## SLC16A13 (Monocarboxylate transporter 13) in Homo sapiens

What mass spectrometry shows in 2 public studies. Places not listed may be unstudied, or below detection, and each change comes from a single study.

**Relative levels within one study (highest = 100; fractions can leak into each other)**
* fractions of MDA-MB-231 cells: small extracellular vesicles 100, large extracellular vesicles 71, blebbisomes 59, motile vesicles 42

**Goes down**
* CL1-5 cell line vs CL1-0 cell line, in membrane proteins from human lung adenocarcinoma cell lines: quantified only in CL1-0 (n=3)

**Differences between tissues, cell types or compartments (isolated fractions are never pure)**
* MoVes vs small EVs, in extracellular vesicles from human MDA-MB-231 breast cancer cells: 2.2x lower (n=3)